## Dipk2a (Divergent protein kinase domain 2A), Mus musculus [Q3USZ8]

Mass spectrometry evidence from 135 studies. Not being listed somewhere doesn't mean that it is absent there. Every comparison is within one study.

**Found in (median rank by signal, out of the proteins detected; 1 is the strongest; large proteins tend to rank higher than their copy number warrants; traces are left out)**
- full-grown oocytes — rank 1100 of 3800 (2 studies, 770 to 1500)
- small cell lung cancer cells — rank 1400 of 5700 (1 study)
- Purkinje cells — rank 1000 of 2600 (1 study)
- oocytes — rank 1300 of 3600 (3 studies, 700 to 1400)
- lens fiber cells — rank 1100 of 2300 (1 study)
- primary myoblasts — rank 1800 of 5000 (2 studies, 1100 to 2500)
- muscle stem cells — rank 2100 of 6900 (1 study)
- MII oocytes — rank 2100 of 5200 (3 studies, 1400 to 3100)
- alveolar type 2 cells — rank 1800 of 3700 (1 study)
- MIN6 cells — rank 2800 of 8300 (1 study)
- reprogrammed hepatocytes — rank 2000 of 3800 (1 study)
- kidney glomerulus — rank 3100 of 8800 (1 study)
- 8-cell embryo — rank 1700 of 2400 (1 study)
- splenic red pulp macrophages — rank 2900 of 6400 (1 study)
- hepatocytes — rank 3100 of 7100 (2 studies, 3000 to 3200)
- pancreatic islets — rank 3200 of 7200 (4 studies, 2100 to 3600)
- colon epithelium (Mus musculus with Citrobacter rodentium) — rank 3000 of 6300 (1 study)
- fetal liver HSPCs — rank 2200 of 3300 (1 study)
- GT1-7 cells — rank 2400 of 3700 (1 study)
- mini-oocytes — rank 3100 of 6000 (1 study)
- late 2-cell embryo — rank 2900 of 5200 (2 studies, 2400 to 3400)
- late 1-cell embryo — rank 2900 of 5200 (2 studies, 2300 to 3500)
- natural killer cells — rank 2700 of 4600 (2 studies, 2200 to 3200)
- T cells — rank 3500 of 7400 (1 study)
- cardiac outflow tract — rank 3200 of 6200 (1 study)
- lung fibroblasts — rank 3600 of 7100 (1 study)
- cardiomyocytes — rank 3200 of 5500 (1 study)
- cytotoxic T cells — rank 3500 of 6600 (5 studies, 2900 to 4000)
- embryonic stem cells — rank 3200 of 5300 (5 studies, 2000 to 4600)
- nucleus pulposus — rank 2800 of 4300 (1 study)
- liver sinusoidal endothelial cells — rank 3600 of 6500 (1 study)
- colon — rank 4400 of 9400 (2 studies, 3100 to 5800)
- embryo head — rank 4000 of 7400 (1 study)
- heart left ventricle — rank 3300 of 5000 (1 study)
- embryonic fibroblasts — rank 4100 of 8000 (6 studies, 2400 to 5300)
- lung — rank 3900 of 7000 (9 studies, middle half 3200 to 4300)
- liver — rank 3800 of 6500 (24 studies, middle half 3000 to 4400)
- pericytes — rank 3400 of 5000 (1 study)
- colon epithelial cells — rank 4200 of 7700 (1 study)
- cortical astrocytes — rank 4000 of 6500 (1 study)
- bone marrow-derived macrophages — rank 4400 of 7800 (3 studies, 4200 to 4800)
- cerebellum — rank 4000 of 6600 (3 studies, 3300 to 4500)
- J774A.1 cells — rank 4000 of 5900 (1 study)
- bone marrow inflammatory monocytes — rank 4200 of 6700 (1 study)
- brain endothelial cells — rank 4500 of 7200 (1 study)
- kidney — rank 4400 of 6800 (1 study)
- C2C12 cells — rank 4500 of 7200 (1 study)
- CD8 T cells — rank 4400 of 6700 (2 studies, 4200 to 4500)
- hematopoietic progenitor cells — rank 4400 of 6600 (1 study)
- lymph node T cells — rank 4500 of 7000 (1 study)
- peritoneal macrophages — rank 4500 of 6800 (1 study)
- microglia — rank 4700 of 7400 (1 study)
- ovary — rank 4900 of 7900 (1 study)
- spinal cord macrophages — rank 5200 of 8400 (1 study)
- thymus — rank 5000 of 7900 (2 studies, 4700 to 5400)
- spermatogonia — rank 4900 of 7300 (1 study)
- somites — rank 5100 of 7800 (1 study)
- blood progenitor cells — rank 5400 of 8300 (1 study)
- visceral adipose tissue — rank 5600 of 8700 (1 study)
- subcutaneous adipose tissue — rank 5800 of 8700 (1 study)
- testis — rank 6400 of 9600 (2 studies, 5600 to 7200)
- glomeruli — rank 6800 of 9700 (1 study)

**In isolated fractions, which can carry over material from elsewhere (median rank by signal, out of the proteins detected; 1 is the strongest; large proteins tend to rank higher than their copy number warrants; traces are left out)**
- dermal fibroblasts, extracellular matrix — rank 55 of 250 (1 study)
- reprogrammed hepatocytes, culture medium — rank 380 of 1700 (1 study)
- lung, extracellular vesicles — rank 720 of 2600 (1 study)
- GT1-7 cells, mitochondria — rank 1000 of 3400 (1 study)

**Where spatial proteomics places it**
- endoplasmic reticulum and golgi apparatus — E14TG2a cells

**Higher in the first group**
- Myc knockout vs control, in splenic follicular B cells from mice, sorted and activated in culture with anti-IgM and IL-4 for 24 h: 2.9-fold (n=3)
- CD3/CD28 activation for 48 h vs non-stimulated, empty vector, in primary CD4+ T cells from mice transduced with an empty vector: 1.8-fold (n=4)
- CD3/CD28 stimulation for 48 h vs not stimulated, Foxk1 knockout, in CD8+ T cells from wild-type mice: 3.9-fold (n=4)
- wild-type C. rodentium-attached cells (6 dpi) vs uninfected, in EpCAM+ colonic epithelial cells sorted from distal colon of C57BL/6 mice: 1.5-fold (n=3)
- CRM12 C. rodentium-attached cells (6 dpi) vs uninfected, in EpCAM+ colonic epithelial cells sorted from distal colon of C57BL/6 mice: 1.4-fold (n=3)
- 2i + LIF medium vs serum + LIF medium, in 46C mouse embryonic stem cells: 1.5-fold (n=2)
- 48 h vs 0 h, in mouse embryonic stem cell-derived gastruloids: quantified only in 48 h (n=3)
- 72 h vs 0 h, in mouse embryonic stem cell-derived gastruloids: quantified only in 72 h (n=3)
- 96 h vs 0 h, in mouse embryonic stem cell-derived gastruloids: quantified only in 96 h (n=3)
- 120 h vs 0 h, in mouse embryonic stem cell-derived gastruloids: quantified only in 120 h (n=3)
- DEN-induced tumor vs saline-treated liver, in mitochondria isolated from liver of adult C3H/HeJ mice: 4.3-fold (n=8)
- DEN-induced tumor vs nontumor tissue of DEN-treated mice, in mitochondria isolated from liver of adult C3H/HeJ mice: 4.4-fold (n=9)
- low arginine vs normal arginine medium, both with DMSO, in mouse MBEC4 brain microvascular endothelial cells: 1.5-fold (n=3)
- osmotic stress (sucrose 450 mosm/L, 24 h) vs control medium, both Bpgm knockdown, in mouse embryonic fibroblast (MEF) cells: 2.1-fold (n=5)
- postnatal day 5 vs day 2, in oocytes isolated from mouse ovaries: 6.3-fold (n=6)
- postnatal day 10 vs day 5, in oocytes isolated from mouse ovaries: 3.5-fold (n=6)
- postnatal day 15 vs day 10, in oocytes isolated from mouse ovaries: 3.2-fold (n=6)

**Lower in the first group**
- Lactobacillus reuteri lysate vs untreated, day 2 of differentiation, in 3T3-L1 adipocytes differentiated in culture: 1.5-fold (n=4)
- blastocyst vs full-grown oocyte, in blastocysts from C57BL/6J female x PWK/PhJ male mice, cultured in vitro from 8-cell embryos vs full-grown oocytes of C57BL/6J female mice: quantified only in Full-grown oocyte (n=2)
- 72 h of epiblast-like cell induction vs untreated, in mouse embryonic stem cells (E14TG2a) differentiated towards epiblast-like cells: 1.6-fold (n=4)
- 50 nM rapamycin (40 h) vs DMSO in Ctu1 knockout cells, in mouse EPP2 pancreatic cancer cells with doxycycline-induced Cas9: 2.1-fold (n=5)
- CCDC134 knockout vs control sgRen, in Hoxb8-immortalized myeloid progenitors from C57BL/6 mice differentiated into macrophages in culture: 1.7-fold (n=4)
- Mycobacterium tuberculosis infection (MOI 5, 24 h) vs uninfected, in J774.2 mouse macrophage cells: 2.9-fold (n=3)
- Coxiella burnetii infection vs uninfected, in extracellular vesicles from J774 mouse macrophage cultures: 2.3-fold
- 4 weeks vs 1 week of age, in kidney of C57BL/6J mice: 1.6-fold (n=10)
- 4 weeks vs 1 week of age, in liver of C57BL/6J mice: 3.1-fold (n=10)
- Neisseria OMVs (50 µg/mL, 24 h) vs PBS, in mouse macrophages in culture: 2.1-fold (n=3)
- 4F mini-oocytes (day 21) vs in vivo fully grown oocytes, in oocyte-like cells (mini-oocytes) induced in culture from mouse embryonic stem cells vs fully grown oocytes collected from ovaries of mice: 12-fold (n=3)
- 8F mini-oocytes (day 21) vs in vivo fully grown oocytes, in oocyte-like cells (mini-oocytes) induced in culture from mouse embryonic stem cells vs fully grown oocytes collected from ovaries of mice: 9.5-fold (n=3)
- imiquimod with vehicle gel vs vehicle gel only, in back skin of adult mice: 2.3-fold (n=6)
- 4 weeks vs 1 week of age, in spleen of C57BL/6J mice: 1.5-fold (n=10)

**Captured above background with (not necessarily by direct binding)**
- LysoTag (L+) lysosome IP vs control (L-) IP, in lysosome immunoprecipitates from liver of adult mice: 73-fold (n=3)

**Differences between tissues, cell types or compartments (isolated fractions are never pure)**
- cTECs vs mTECs, in Mus musculus: 1.9-fold lower (n=3)
- lung vs liver, ZT7, in Mus musculus nuclear extract: 1.5-fold higher (n=3)